Title: Mus musculus Rbm45, RNA-binding protein 45

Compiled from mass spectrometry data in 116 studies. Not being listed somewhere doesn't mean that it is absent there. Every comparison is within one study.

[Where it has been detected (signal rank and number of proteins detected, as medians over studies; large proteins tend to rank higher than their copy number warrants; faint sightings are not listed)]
* mIMCD3 cells [#2000 of 5400 (1 study)]
* NSC-34 cells [#2500 of 6300 (1 study)]
* activated CD4+ T cells [#2200 of 4600 (2 studies, 1900 to 2400)]
* naive CD4+ T cells [#2000 of 3800 (1 study)]
* embryo head [#2800 of 7400 (1 study)]
* lens fiber cells [#1600 of 2400 (1 study)]
* posterior presomitic mesoderm [#2900 of 7400 (1 study)]
* somites [#2900 of 7500 (1 study)]
* MH22a cells [#2700 of 6300 (1 study)]
* N9 microglia [#2800 of 6300 (1 study)]
* anterior presomitic mesoderm [#3100 of 7500 (1 study)]
* Th2 cells [#3100 of 7200 (2 studies, 2700 to 3500)]
* B cells [#3300 of 7000 (2 studies, 2400 to 4200)]
* E0771 cells [#3100 of 6000 (1 study)]
* cortical astrocytes [#3200 of 6500 (1 study)]
* small intestine epithelium [#2800 of 4900 (1 study)]
* neocortex [#2900 of 5100 (1 study)]
* forebrain excitatory neurons [#2800 of 4700 (1 study)]
* dorsal root ganglion [#3900 of 8800 (2 studies, 3900 to 4000)]
* embryonic stem cells [#3300 of 6200 (12 studies, middle half 2900 to 3800)]
* blood myeloid cells [#3300 of 6000 (1 study)]
* lymph node T cells [#3600 of 7000 (1 study)]
* activated B cells [#3800 of 7800 (2 studies, 3400 to 4200)]
* pluripotent stem cells [#3700 of 7000 (1 study)]
* retinal progenitor cells [#3000 of 4700 (1 study)]
* γδT17 cells [#3400 of 6100 (1 study)]
* CD4+ T cells [#3700 of 7100 (6 studies, 3300 to 4600)]
* CD8+ T cells [#3700 of 6900 (8 studies, middle half 3200 to 4200)]
* B16-F10 cells [#4000 of 7400 (1 study)]
* NIH-3T3 cells [#3900 of 6800 (1 study)]
* bEnd.3 cells [#3600 of 5600 (1 study)]
* blood progenitor cells [#4400 of 8300 (1 study)]
* cytotoxic T cells [#3900 of 6300 (2 studies, 3500 to 4200)]
* activated splenocytes [#3500 of 5000 (1 study)]
* mini-oocytes [#3800 of 6000 (1 study)]
* lung fibroblasts [#4200 of 7100 (1 study)]
* fibroblasts [#4400 of 7900 (1 study)]
* embryonic fibroblasts [#4500 of 8000 (6 studies, 3500 to 6000)]
* Neuro-2a cells [#4400 of 7200 (2 studies, 4000 to 4800)]
* ML-1 cells [#4300 of 7100 (1 study)]
* J774A.1 cells [#4000 of 5900 (1 study)]
* cortical neurons [#4800 of 8600 (1 study)]
* colon epithelial cells [#4600 of 7700 (1 study)]
* primary neurons [#5000 of 9200 (1 study)]
* small cell lung cancer cells [#4000 of 5700 (1 study)]
* thymus [#4700 of 8000 (1 study)]
* embryo [#4000 of 5700 (1 study)]
* hematopoietic progenitor cells [#4300 of 6600 (1 study)]
* IMG microglial cells [#4700 of 7800 (2 studies, 4200 to 5300)]
* hepatoma cells [#5000 of 8600 (1 study)]
* MIN6 cells [#5000 of 8300 (1 study)]
* hepatocytes [#4600 of 7100 (2 studies, 4500 to 4700)]
* immortalized bone marrow-derived macrophages [#4400 of 6300 (1 study)]
* mast cells [#4500 of 6600 (1 study)]
* hippocampus [#4800 of 7500 (2 studies, 3900 to 5800)]
* striatum [#4900 of 7700 (2 studies, 4100 to 5600)]
* bone marrow-derived macrophages [#4900 of 7800 (1 study)]
* C2C12 cells [#5000 of 7200 (1 study)]
* microglia [#5500 of 8300 (2 studies, 4800 to 6200)]
* glomeruli [#6200 of 9700 (1 study)]
* brain [#6300 of 9700 (2 studies, 6300 to 6400)]
* kidney [#6600 of 11000 (1 study)]
* thalamus [#6100 of 8800 (1 study)]
* liver [#6900 of 11000 (1 study)]

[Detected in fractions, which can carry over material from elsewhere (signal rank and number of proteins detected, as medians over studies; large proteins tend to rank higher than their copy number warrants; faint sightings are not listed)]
* pluripotent stem cells, chromatin [#1100 of 5600 (1 study)]
* embryonic stem cells, chromatin [#1200 of 6100 (2 studies, 1200 to 1300)]
* brain, nucleus [#890 of 3100 (1 study)]

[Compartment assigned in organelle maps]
* nucleus, including nuclear pore complex [cortical neurons]
* nuclear pore complex/nuclear [primary neurons]

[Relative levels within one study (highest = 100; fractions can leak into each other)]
* fractions of neural stem cells: nucleus 100, whole 19, cytosol 16

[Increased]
* C2C12 mouse myoblast cells; Zbed6 knockout vs wild type: 1.5-fold
* mouse embryonic fibroblasts and early iPSC colonies during reprogramming with Yamanaka factors; CYLD-deficient vs wild-type, day 3 of reprogramming: 1.6-fold (n=3)
* mouse embryonic fibroblasts and early iPSC colonies during reprogramming with Yamanaka factors; CYLD-deficient vs wild-type, day 4 of reprogramming: 1.7-fold (n=3)
* mouse embryonic stem cell-derived gastruloids; 120 h vs 0 h: 1.6-fold (n=3)
* kidney of male mice; ischemia-reperfusion injury vs sham, both on control diet: 2-fold (n=3)
* kidney of male mice; ischemia-reperfusion injury vs sham, both on methionine-deprived diet: 1.5-fold (n=3)
* liver of mice; liver-specific Lonp1 knockout vs wild type: 2-fold (n=3)
* mouse embryonic fibroblast (MEF) cells; osmotic stress (sucrose 450 mosm/L, 24 h) vs control medium, both Bpgm knockdown: 1.6-fold (n=5)
* RAW264.7-Dox-Cas9 mouse macrophage cells with Cas9 induced by doxycycline; Psmb7 knockout vs ROSA control knockout, untreated: 2.5-fold (n=3)
* RAW264.7-Dox-Cas9 mouse macrophage cells with Cas9 induced by doxycycline; LPS vs untreated, in ROSA control knockout cells: 2-fold (n=3)

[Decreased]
* brain of C57BL/6J mice; 4 weeks vs 1 week of age: 1.8-fold (n=9)
* in vitro activated cytotoxic T lymphocytes from mouse, maintained in IL-2; cycloheximide vs none, during 4.5 h anti-CD3 restimulation, Usp30 knockout: 1.6-fold (n=4)
* whole lung of C57BL/6 mice; old (24 months) vs young (3 months): quantified only in young (n=4)
* mouse macrophages in culture; Neisseria OMVs (50 µg/mL, 24 h) vs PBS: 1.9-fold (n=3)
* cultured primary mouse mast cells; IL-4 vs untreated: 1.9-fold (n=4)
* cultured primary mouse mast cells; IgE and IL-4 vs untreated: 1.6-fold (n=4)
* cultured primary mouse mast cells; IgE and IL-33 vs untreated: 1.6-fold (n=4)
* cultured primary mouse mast cells; IL-4 and IL-33 vs untreated: 2.6-fold (n=4)
* cultured primary mouse mast cells; IgE, IL-4 and IL-33 vs untreated: 2-fold (n=4)
* oocytes isolated from mouse ovaries; postnatal day 15 vs day 10: 3-fold (n=6)

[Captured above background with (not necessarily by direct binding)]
* nuclear extracts of mouse embryonic stem cells incubated with beads; Klf2 pull-down vs control pull-down: 12-fold (n=2, technical repeats)
* control-antibody and anti-ESRRB chromatin immunoprecipitates from crosslinked mouse E14 embryonic stem cells; anti-ESRRB IP vs control antibody IP, asynchronous cells: quantified only in Asyn ESRRB IP (n=3)
* co-immunoprecipitations from mouse N2A cells expressing HA-tagged human SFPQ variants or empty vector; wild-type SFPQ pull-down vs empty vector: 4.1-fold (n=4)
* co-immunoprecipitations from mouse N2A cells expressing HA-tagged human SFPQ variants or empty vector; altSFPQ pull-down vs empty vector: 3.6-fold (n=4)
* co-immunoprecipitations from mouse N2A cells expressing HA-tagged human SFPQ variants or empty vector; NLS-truncated SFPQ pull-down vs empty vector: 3-fold (n=4)
* nucleic acid affinity pull-downs from lysates of mouse RAW 264.7 macrophages; 5' cap0 dsRNA vs 5' hydroxyl dsRNA: quantified only in dsRNA-CAP0 (n=4)

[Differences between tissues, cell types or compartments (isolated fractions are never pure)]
* Mus musculus; cerebellum vs frontal cortex: 1.6-fold higher (n=8)
* mouse neural stem cells; nucleus vs whole cell input: 5.2-fold higher (n=4)
* mouse neural stem cells; nucleus vs cytosol: 6.1-fold higher (n=4)
* Mus musculus T-cell blasts; TIS vs parental cell lysate: 8.9-fold higher (n=3)
* Mus musculus T-cell blasts; exosomes vs parental cell lysate: 13-fold higher (n=3)
* Mus musculus T-cell blasts; TIS vs parental cell lysate: 11-fold higher (n=3)
* Mus musculus T-cell blasts; exosomes vs parental cell lysate: 3.9-fold higher (n=3)

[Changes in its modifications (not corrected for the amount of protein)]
* S199 phosphorylation (Q8BHN5): mouse 3T3-L1 adipocytes differentiated in culture; chronic insulin vs untreated, both insulin-stimulated: 1.7-fold lower (n=4)
* S199 phosphorylation (Q8BHN5): quiescent primary lung fibroblasts from mice, grown to confluence in culture; 32 °C vs 37 °C, both in 350 mOsm/l medium: 1.5-fold higher (n=2)